NVIE_013460 (Putative iron/lead transporter) in Nitrososphaera viennensis

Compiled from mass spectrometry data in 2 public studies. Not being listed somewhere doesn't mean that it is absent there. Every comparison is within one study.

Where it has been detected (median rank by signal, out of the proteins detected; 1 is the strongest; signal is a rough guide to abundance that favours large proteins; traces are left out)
• cultured cells | no. 280 of 1000 (1 study)

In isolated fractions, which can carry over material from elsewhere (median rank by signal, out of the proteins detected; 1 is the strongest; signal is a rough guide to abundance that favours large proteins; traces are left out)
• cultured cells, membranes | no. 86 of 530 (1 study)

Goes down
• Nitrososphaera viennensis strain EN76 cultures | 0.1 mM vs 2 mM inorganic carbon, with catalase | 2.4× (n=9)
• Nitrososphaera viennensis strain EN76 cultures | 0 mM vs 0.25 mM inorganic carbon, with pyruvate | 3.6× (n=5)